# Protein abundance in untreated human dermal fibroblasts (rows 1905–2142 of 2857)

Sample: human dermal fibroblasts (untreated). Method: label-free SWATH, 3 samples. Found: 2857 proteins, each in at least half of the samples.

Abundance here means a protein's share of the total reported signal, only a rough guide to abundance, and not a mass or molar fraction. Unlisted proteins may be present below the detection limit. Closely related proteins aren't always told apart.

| rank | symbol | accession | name | share (ppm) |
| --- | --- | --- | --- | --- |
| 1905 | MTCH1 | Q9NZJ7 | Mitochondrial carrier homolog 1 | 28 |
| 1906 | CD2BP2 | O95400 | CD2 antigen cytoplasmic tail-binding protein 2 | 28 |
| 1907 | TRADD | Q15628 | Tumor necrosis factor receptor type 1-associated DEATH domain protein | 28 |
| 1908 | USP15 | Q9Y4E8 | Ubiquitin carboxyl-terminal hydrolase 15 | 28 |
| 1909 | TMED1 | Q13445 | Transmembrane emp24 domain-containing protein 1 | 28 |
| 1910 | EIF2B3 | Q9NR50 | Translation initiation factor eIF2B subunit gamma | 28 |
| 1911 | NUP88 | Q99567 | Nuclear pore complex protein Nup88 | 28 |
| 1912 | STX5 | Q13190 | Syntaxin-5 | 28 |
| 1913 | MSH2 | P43246 | DNA mismatch repair protein Msh2 | 28 |
| 1914 | VPS51 | Q9UID3 | Vacuolar protein sorting-associated protein 51 homolog | 28 |
| 1915 | ADA | P00813 | Adenosine deaminase | 28 |
| 1916 | NFKB2 | Q00653 | Nuclear factor NF-kappa-B p100 subunit | 28 |
| 1917 | VPS4A | Q9UN37 | Vacuolar protein sorting-associated protein 4A | 28 |
| 1918 | ALDH16A1 | Q8IZ83 | Aldehyde dehydrogenase family 16 member A1 | 28 |
| 1919 | PPP1R13L | Q8WUF5 | RelA-associated inhibitor | 28 |
| 1920 | NUP54 | Q7Z3B4 | Nucleoporin p54 | 28 |
| 1921 | DES | P17661 | Desmin | 28 |
| 1922 | RTKN | Q9BST9 | Rhotekin | 28 |
| 1923 | UBE2R2 | Q712K3 | Ubiquitin-conjugating enzyme E2 R2 | 28 |
| 1924 | TRIP10 | Q15642 | Cdc42-interacting protein 4 | 28 |
| 1925 | THNSL1 | Q8IYQ7 | Threonine synthase-like 1 | 28 |
| 1926 | PTPN13 | Q12923 | Tyrosine-protein phosphatase non-receptor type 13 | 28 |
| 1927 | MPDU1 | O75352 | Mannose-P-dolichol utilization defect 1 protein | 28 |
| 1928 | GSK3B | P49841 | Glycogen synthase kinase-3 beta | 27 |
| 1929 | GOLGA5 | Q8TBA6 | Golgin subfamily A member 5 | 27 |
| 1930 | SLC35B2 | Q8TB61 | Adenosine 3'-phospho 5'-phosphosulfate transporter 1 | 27 |
| 1931 | CASP3 | P42574 | Caspase-3 | 27 |
| 1932 | SCRIB | Q14160 | Protein scribble homolog | 27 |
| 1933 | NUDCD3 | Q8IVD9 | NudC domain-containing protein 3 | 27 |
| 1934 | CDK6 | Q00534 | Cyclin-dependent kinase 6 | 27 |
| 1935 | GOLIM4 | O00461 | Golgi integral membrane protein 4 | 27 |
| 1936 | RRP12 | Q5JTH9 | RRP12-like protein | 27 |
| 1937 | VPS28 | Q9UK41 | Vacuolar protein sorting-associated protein 28 homolog | 27 |
| 1938 | PNN | Q9H307 | Pinin | 27 |
| 1939 | NUP58 | Q9BVL2 | Nucleoporin p58/p45 | 27 |
| 1940 | TCIRG1 | Q13488 | V-type proton ATPase 116 kDa subunit a 3 | 27 |
| 1941 | NECTIN2 | Q92692 | Nectin-2 | 27 |
| 1942 | VAMP7 | P51809 | Vesicle-associated membrane protein 7 | 27 |
| 1943 | TMX2 | Q9Y320 | Thioredoxin-related transmembrane protein 2 | 27 |
| 1944 | TIMP1 | P01033 | Metalloproteinase inhibitor 1 | 27 |
| 1945 | MRPS22 | P82650 | Small ribosomal subunit protein mS22 | 27 |
| 1946 | SRRM1 | Q8IYB3 | Serine/arginine repetitive matrix protein 1 | 27 |
| 1947 | LSM4 | Q9Y4Z0 | U6 snRNA-associated Sm-like protein LSm4 | 27 |
| 1948 | DLG1 | Q12959 | Disks large homolog 1 | 27 |
| 1949 | RECK | O95980 | Reversion-inducing cysteine-rich protein with Kazal motifs | 27 |
| 1950 | TPD52L1 | Q16890 | Tumor protein D53 | 27 |
| 1951 | PRPF31 | Q8WWY3 | U4/U6 small nuclear ribonucleoprotein Prp31 | 27 |
| 1952 | ELMOD2 | Q8IZ81 | ELMO domain-containing protein 2 | 27 |
| 1953 | LMNB1 | P20700 | Lamin-B1 | 27 |
| 1954 | RCC2 | Q9P258 | Protein RCC2 | 27 |
| 1955 | NUP107 | P57740 | Nuclear pore complex protein Nup107 | 27 |
| 1956 | TMTC3 | Q6ZXV5 | Protein O-mannosyl-transferase TMTC3 | 27 |
| 1957 | LUZP1 | Q86V48 | Leucine zipper protein 1 | 27 |
| 1958 | GHITM | Q9H3K2 | Growth hormone-inducible transmembrane protein | 27 |
| 1959 | SCAMP2 | O15127 | Secretory carrier-associated membrane protein 2 | 26 |
| 1960 | APPL1 | Q9UKG1 | DCC-interacting protein 13-alpha | 26 |
| 1961 | JPT2 | Q9H910 | Jupiter microtubule associated homolog 2 | 26 |
| 1962 | PLEKHA5 | Q9HAU0 | Pleckstrin homology domain-containing family A member 5 | 26 |
| 1963 | NECAP1 | Q8NC96 | Adaptin ear-binding coat-associated protein 1 | 26 |
| 1964 | YES1 | P07947 | Tyrosine-protein kinase Yes | 26 |
| 1965 | SNX4 | O95219 | Sorting nexin-4 | 26 |
| 1966 | FKBP1A | P62942 | Peptidyl-prolyl cis-trans isomerase FKBP1A | 26 |
| 1967 | LAMB1 | P07942 | Laminin subunit beta-1 | 26 |
| 1968 | CNPY3 | Q9BT09 | Protein canopy homolog 3 | 26 |
| 1969 | RNMT | O43148 | mRNA cap guanine-N(7) methyltransferase | 26 |
| 1970 | CBX5 | P45973 | Chromobox protein homolog 5 | 26 |
| 1971 | NSDHL | Q15738 | Sterol-4-alpha-carboxylate 3-dehydrogenase, decarboxylating | 26 |
| 1972 | RALB | P11234 | Ras-related protein Ral-B | 26 |
| 1973 | ALDH1L1 | O75891 | Cytosolic 10-formyltetrahydrofolate dehydrogenase | 26 |
| 1974 | SNX5 | Q9Y5X3 | Sorting nexin-5 | 26 |
| 1975 | TMEM205 | Q6UW68 | Transmembrane protein 205 | 26 |
| 1976 | SNX12 | Q9UMY4 | Sorting nexin-12 | 26 |
| 1977 | SPTA1 | P02549 | Spectrin alpha chain, erythrocytic 1 | 26 |
| 1978 | ADRM1 | Q16186 | Proteasomal ubiquitin receptor ADRM1 | 26 |
| 1979 | CDC16 | Q13042 | Cell division cycle protein 16 homolog | 26 |
| 1980 | COMMD9 | Q9P000 | COMM domain-containing protein 9 | 26 |
| 1981 | NCOA5 | Q9HCD5 | Nuclear receptor coactivator 5 | 26 |
| 1982 | ITGA2B | P08514 | Integrin alpha-IIb | 26 |
| 1983 | BCAM | P50895 | Basal cell adhesion molecule | 26 |
| 1984 | VPS26B | Q4G0F5 | Vacuolar protein sorting-associated protein 26B | 26 |
| 1985 | HADH | Q16836 | Hydroxyacyl-coenzyme A dehydrogenase, mitochondrial | 26 |
| 1986 | DHX29 | Q7Z478 | ATP-dependent RNA helicase DHX29 | 25 |
| 1987 | RBBP7 | Q16576 | Histone-binding protein RBBP7 | 25 |
| 1988 | NUP210 | Q8TEM1 | Nuclear pore membrane glycoprotein 210 | 25 |
| 1989 | AAMDC | Q9H7C9 | Mth938 domain-containing protein | 25 |
| 1990 | ECE1 | P42892 | Endothelin-converting enzyme 1 | 25 |
| 1991 | PNPLA6 | Q8IY17 | Patatin-like phospholipase domain-containing protein 6 | 25 |
| 1992 | PHLDB1 | Q86UU1 | Pleckstrin homology-like domain family B member 1 | 25 |
| 1993 | TNNI3K | Q59H18 | Serine/threonine-protein kinase TNNI3K | 25 |
| 1994 | IER3IP1 | Q9Y5U9 | Immediate early response 3-interacting protein 1 | 25 |
| 1995 | SYVN1 | Q86TM6 | E3 ubiquitin-protein ligase synoviolin | 25 |
| 1996 | ZC3H15 | Q8WU90 | Zinc finger CCCH domain-containing protein 15 | 25 |
| 1997 | VPS25 | Q9BRG1 | Vacuolar protein-sorting-associated protein 25 | 25 |
| 1998 | IKBKG | Q9Y6K9 | NF-kappa-B essential modulator | 25 |
| 1999 | BID | P55957 | BH3-interacting domain death agonist | 25 |
| 2000 | RTF1 | Q92541 | RNA polymerase-associated protein RTF1 homolog | 25 |
| 2001 | SH2D4A | Q9H788 | SH2 domain-containing protein 4A | 25 |
| 2002 | BPNT1 | O95861 | 3'(2'),5'-bisphosphate nucleotidase 1 | 25 |
| 2003 | PLPBP | O94903 | Pyridoxal phosphate homeostasis protein | 25 |
| 2004 | GIGYF2 | Q6Y7W6 | GRB10-interacting GYF protein 2 | 25 |
| 2005 | CCDC93 | Q567U6 | Coiled-coil domain-containing protein 93 | 25 |
| 2006 | TAX1BP3 | O14907 | Tax1-binding protein 3 | 25 |
| 2007 | KIF1B | O60333 | Kinesin-like protein KIF1B | 25 |
| 2008 | RAB5B | P61020 | Ras-related protein Rab-5B | 25 |
| 2009 | IWS1 | Q96ST2 | Protein IWS1 homolog | 25 |
| 2010 | PYCR1 | P32322 | Pyrroline-5-carboxylate reductase 1, mitochondrial | 25 |
| 2011 | NEDD1 | Q8NHV4 | Protein NEDD1 | 25 |
| 2012 | KRT17 | Q04695 | Keratin, type I cytoskeletal 17 | 25 |
| 2013 | TOR1AIP2 | Q8NFQ8 | Torsin-1A-interacting protein 2 | 25 |
| 2014 | GFM1 | Q96RP9 | Elongation factor G, mitochondrial | 25 |
| 2015 | COG5 | Q9UP83 | Conserved oligomeric Golgi complex subunit 5 | 25 |
| 2016 | VPS45 | Q9NRW7 | Vacuolar protein sorting-associated protein 45 | 25 |
| 2017 | TIAL1 | Q01085 | Nucleolysin TIAR | 25 |
| 2018 | RBM12B | Q8IXT5 | RNA-binding protein 12B | 25 |
| 2019 | NCAPG | Q9BPX3 | Condensin complex subunit 3 | 25 |
| 2020 | CEBPZ | Q03701 | CCAAT/enhancer-binding protein zeta | 25 |
| 2021 | HEBP2 | Q9Y5Z4 | Heme-binding protein 2 | 25 |
| 2022 | NBEAL2 | Q6ZNJ1 | Neurobeachin-like protein 2 | 24 |
| 2023 | NEMF | O60524 | Ribosome quality control complex subunit NEMF | 24 |
| 2024 | PPP6R2 | O75170 | Serine/threonine-protein phosphatase 6 regulatory subunit 2 | 24 |
| 2025 | PDXDC1 | Q6P996 | Pyridoxal-dependent decarboxylase domain-containing protein 1 | 24 |
| 2026 | UBA5 | Q9GZZ9 | Ubiquitin-like modifier-activating enzyme 5 | 24 |
| 2027 | PDE12 | Q6L8Q7 | 2',5'-phosphodiesterase 12 | 24 |
| 2028 | URM1 | Q9BTM9 | Ubiquitin-related modifier 1 | 24 |
| 2029 | LSM6 | P62312 | U6 snRNA-associated Sm-like protein LSm6 | 24 |
| 2030 | COA3 | Q9Y2R0 | Cytochrome c oxidase assembly factor 3 homolog, mitochondrial | 24 |
| 2031 | DHRS1 | Q96LJ7 | Dehydrogenase/reductase SDR family member 1 | 24 |
| 2032 | GATD1 | Q8NB37 | Glutamine amidotransferase-like class 1 domain-containing protein 1 | 24 |
| 2033 | SMARCE1 | Q969G3 | SWI/SNF-related matrix-associated actin-dependent regulator of chromatin subfamily E member 1 | 24 |
| 2034 | STK24 | Q9Y6E0 | Serine/threonine-protein kinase 24 | 24 |
| 2035 | GNL1 | P36915 | Guanine nucleotide-binding protein-like 1 | 24 |
| 2036 | OSBPL8 | Q9BZF1 | Oxysterol-binding protein-related protein 8 | 24 |
| 2037 | NOP58 | Q9Y2X3 | Nucleolar protein 58 | 24 |
| 2038 | SKIC3 | Q6PGP7 | Superkiller complex protein 3 | 24 |
| 2039 | NDUFB8 | O95169 | NADH dehydrogenase [ubiquinone] 1 beta subcomplex subunit 8, mitochondrial | 24 |
| 2040 | ECHDC1 | Q9NTX5 | Ethylmalonyl-CoA decarboxylase | 24 |
| 2041 | AIDA | Q96BJ3 | Axin interactor, dorsalization-associated protein | 24 |
| 2042 | BZW2 | Q9Y6E2 | eIF5-mimic protein 1 | 24 |
| 2043 | NCAPD2 | Q15021 | Condensin complex subunit 1 | 24 |
| 2044 | CYCS | P99999 | Cytochrome c | 24 |
| 2045 | ABHD10 | Q9NUJ1 | Palmitoyl-protein thioesterase ABHD10, mitochondrial | 24 |
| 2046 | LAMA4 | Q16363 | Laminin subunit alpha-4 | 24 |
| 2047 | OSBPL9 | Q96SU4 | Oxysterol-binding protein-related protein 9 | 24 |
| 2048 | ERGIC3 | Q9Y282 | Endoplasmic reticulum-Golgi intermediate compartment protein 3 | 23 |
| 2049 | KIF2A | O00139 | Kinesin-like protein KIF2A | 23 |
| 2050 | CAMK2G | Q13555 | Calcium/calmodulin-dependent protein kinase type II subunit gamma | 23 |
| 2051 | EPHA2 | P29317 | Ephrin type-A receptor 2 | 23 |
| 2052 | ADGRE5 | P48960 | Adhesion G protein-coupled receptor E5 | 23 |
| 2053 | GPX4 | P36969 | Phospholipid hydroperoxide glutathione peroxidase GPX4 | 23 |
| 2054 | PACSIN3 | Q9UKS6 | Protein kinase C and casein kinase substrate in neurons protein 3 | 23 |
| 2055 | PLAUR | Q03405 | Urokinase plasminogen activator surface receptor | 23 |
| 2056 | COL14A1 | Q05707 | Collagen alpha-1(XIV) chain | 23 |
| 2057 | PRRC2A | P48634 | Protein PRRC2A | 23 |
| 2058 | PCNP | Q8WW12 | PEST proteolytic signal-containing nuclear protein | 23 |
| 2059 | ARHGEF7 | Q14155 | Rho guanine nucleotide exchange factor 7 | 23 |
| 2060 | NOP56 | O00567 | Nucleolar protein 56 | 23 |
| 2061 | BCL10 | O95999 | B-cell lymphoma/leukemia 10 | 23 |
| 2062 | ACOX1 | Q15067 | Peroxisomal acyl-coenzyme A oxidase 1 | 23 |
| 2063 | L3HYPDH | Q96EM0 | Trans-3-hydroxy-L-proline dehydratase | 23 |
| 2064 | VPS36 | Q86VN1 | Vacuolar protein-sorting-associated protein 36 | 23 |
| 2065 | SEPTIN10 | Q9P0V9 | Septin-10 | 23 |
| 2066 | PIGT | Q969N2 | GPI-anchor transamidase component PIGT | 23 |
| 2067 | CFAP20 | Q9Y6A4 | Cilia- and flagella-associated protein 20 | 23 |
| 2068 | YLPM1 | P49750 | YLP motif-containing protein 1 | 23 |
| 2069 | LZTFL1 | Q9NQ48 | Leucine zipper transcription factor-like protein 1 | 23 |
| 2070 | SLC25A13 | Q9UJS0 | Electrogenic aspartate/glutamate antiporter SLC25A13, mitochondrial | 23 |
| 2071 | STRN | O43815 | Striatin | 23 |
| 2072 | RP2 | O75695 | Protein XRP2 | 22 |
| 2073 | RABEP2 | Q9H5N1 | Rab GTPase-binding effector protein 2 | 22 |
| 2074 | FABP5 | Q01469 | Fatty acid-binding protein 5 | 22 |
| 2075 | NAA10 | P41227 | N-alpha-acetyltransferase 10 | 22 |
| 2076 | SAMHD1 | Q9Y3Z3 | Deoxynucleoside triphosphate triphosphohydrolase SAMHD1 | 22 |
| 2077 | MCU | Q8NE86 | Calcium uniporter protein, mitochondrial | 22 |
| 2078 | DCAKD | Q8WVC6 | Dephospho-CoA kinase domain-containing protein | 22 |
| 2079 | STAM2 | O75886 | Signal transducing adapter molecule 2 | 22 |
| 2080 | ACAP2 | Q15057 | Arf-GAP with coiled-coil, ANK repeat and PH domain-containing protein 2 | 22 |
| 2081 | NPEPL1 | Q8NDH3 | Probable aminopeptidase NPEPL1 | 22 |
| 2082 | ARHGEF17 | Q96PE2 | Rho guanine nucleotide exchange factor 17 | 22 |
| 2083 | C11orf68 | Q9H3H3 | UPF0696 protein C11orf68 | 22 |
| 2084 | EXOC8 | Q8IYI6 | Exocyst complex component 8 | 22 |
| 2085 | HAGH | Q16775 | Hydroxyacylglutathione hydrolase, mitochondrial | 22 |
| 2086 | LYPLA2 | O95372 | Acyl-protein thioesterase 2 | 22 |
| 2087 | TOM1 | O60784 | Target of Myb1 membrane trafficking protein | 22 |
| 2088 | TRIP13 | Q15645 | Pachytene checkpoint protein 2 homolog | 22 |
| 2089 | ECI1 | P42126 | Enoyl-CoA delta isomerase 1, mitochondrial | 22 |
| 2090 | EXOC6B | Q9Y2D4 | Exocyst complex component 6B | 22 |
| 2091 | POSTN | Q15063 | Periostin | 22 |
| 2092 | SRSF5 | Q13243 | Serine/arginine-rich splicing factor 5 | 22 |
| 2093 | TUBGCP2 | Q9BSJ2 | Gamma-tubulin complex component 2 | 22 |
| 2094 | RAB18 | Q9NP72 | Ras-related protein Rab-18 | 22 |
| 2095 | DNAJC2 | Q99543 | DnaJ homolog subfamily C member 2 | 22 |
| 2096 | PTK2 | Q05397 | Focal adhesion kinase 1 | 21 |
| 2097 | AKT1 | P31749 | RAC-alpha serine/threonine-protein kinase | 21 |
| 2098 | PCYT2 | Q99447 | Ethanolamine-phosphate cytidylyltransferase | 21 |
| 2099 | SDF4 | Q9BRK5 | 45 kDa calcium-binding protein | 21 |
| 2100 | CD55 | P08174 | Complement decay-accelerating factor | 21 |
| 2101 | LUC7L3 | O95232 | Luc7-like protein 3 | 21 |
| 2102 | PRKCA | P17252 | Protein kinase C alpha type | 21 |
| 2103 | FHIP2A | Q5W0V3 | FHF complex subunit HOOK interacting protein 2A | 21 |
| 2104 | IGBP1 | P78318 | Immunoglobulin-binding protein 1 | 21 |
| 2105 | MYO18A | Q92614 | Unconventional myosin-XVIIIa | 21 |
| 2106 | PELP1 | Q8IZL8 | Proline-, glutamic acid- and leucine-rich protein 1 | 21 |
| 2107 | DLGAP4 | Q9Y2H0 | Disks large-associated protein 4 | 21 |
| 2108 | ARMC6 | Q6NXE6 | Armadillo repeat-containing protein 6 | 21 |
| 2109 | AAMP | Q13685 | Angio-associated migratory cell protein | 21 |
| 2110 | NCK1 | P16333 | SH2/SH3 adapter protein NCK1 | 21 |
| 2111 | PDE5A | O76074 | cGMP-specific 3',5'-cyclic phosphodiesterase | 21 |
| 2112 | UBXN4 | Q92575 | UBX domain-containing protein 4 | 21 |
| 2113 | RRM2 | P31350 | Ribonucleoside-diphosphate reductase subunit M2 | 21 |
| 2114 | TRMT112 | Q9UI30 | Multifunctional methyltransferase subunit TRM112-like protein | 21 |
| 2115 | NRP1 | O14786 | Neuropilin-1 | 21 |
| 2116 | MMUT | P22033 | Methylmalonyl-CoA mutase, mitochondrial | 21 |
| 2117 | PLCG1 | P19174 | 1-phosphatidylinositol 4,5-bisphosphate phosphodiesterase gamma-1 | 21 |
| 2118 | FIS1 | Q9Y3D6 | Mitochondrial fission 1 protein | 21 |
| 2119 | MAD2L1 | Q13257 | Mitotic spindle assembly checkpoint protein MAD2A | 21 |
| 2120 | SRP19 | P09132 | Signal recognition particle 19 kDa protein | 21 |
| 2121 | ARMC1 | Q9NVT9 | Armadillo repeat-containing protein 1 | 21 |
| 2122 | PPP1R8 | Q12972 | Nuclear inhibitor of protein phosphatase 1 | 21 |
| 2123 | FRYL | O94915 | Protein furry homolog-like | 21 |
| 2124 | SNRK | Q9NRH2 | SNF-related serine/threonine-protein kinase | 21 |
| 2125 | NDUFS8 | O00217 | NADH dehydrogenase [ubiquinone] iron-sulfur protein 8, mitochondrial | 21 |
| 2126 | DCPS | Q96C86 | m7GpppX diphosphatase | 21 |
| 2127 | ARL6IP1 | Q15041 | ADP-ribosylation factor-like protein 6-interacting protein 1 | 21 |
| 2128 | FBN1 | P35555 | Fibrillin-1 | 21 |
| 2129 | ETFDH | Q16134 | Electron transfer flavoprotein-ubiquinone oxidoreductase, mitochondrial | 21 |
| 2130 | PFDN4 | Q9NQP4 | Prefoldin subunit 4 | 21 |
| 2131 | STX4 | Q12846 | Syntaxin-4 | 21 |
| 2132 | C11orf54 | Q9H0W9 | Ester hydrolase C11orf54 | 21 |
| 2133 | CTBP2 | P56545 | C-terminal-binding protein 2 | 21 |
| 2134 | ATP6V0A1 | Q93050 | V-type proton ATPase 116 kDa subunit a 1 | 21 |
| 2135 | CHMP2A | O43633 | Charged multivesicular body protein 2a | 20 |
| 2136 | MPI | P34949 | Mannose-6-phosphate isomerase | 20 |
| 2137 | MRPL24 | Q96A35 | Large ribosomal subunit protein uL24m | 20 |
| 2138 | EHBP1L1 | Q8N3D4 | EH domain-binding protein 1-like protein 1 | 20 |
| 2139 | GTF3C1 | Q12789 | General transcription factor 3C polypeptide 1 | 20 |
| 2140 | CIAPIN1 | Q6FI81 | Anamorsin | 20 |
| 2141 | ZPR1 | O75312 | Zinc finger protein ZPR1 | 20 |
| 2142 | CMTR1 | Q8N1G2 | Cap-specific mRNA (nucleoside-2'-O-)-methyltransferase 1 | 20 |